Title: Trypanosoma cruzi TCDM_03439 Uncharacterized protein

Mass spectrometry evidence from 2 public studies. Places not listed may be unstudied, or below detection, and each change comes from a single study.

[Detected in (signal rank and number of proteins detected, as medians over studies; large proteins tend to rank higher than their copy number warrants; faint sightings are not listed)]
  cultured cells  no. 1400 of 3400 (2 studies, 1300 to 1500)
  cultured cells (Trypanosoma cruzi with Rattus norvegicus)  no. 1500 of 3100 (1 study)

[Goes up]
  Trypanosoma cruzi Sylvio X10 metacyclic trypomastigotes purified from culture vs Trypanosoma cruzi Sylvio X10 epimastigotes from axenic culture; metacyclic trypomastigotes vs epimastigotes: 3.1x (n=4)
  Trypanosoma cruzi Sylvio X10 cell culture-derived trypomastigotes from infected H9-C2 cardiomyocyte cultures vs Trypanosoma cruzi Sylvio X10 epimastigotes from axenic culture; cell-derived trypomastigotes vs epimastigotes: 2.3x (n=4)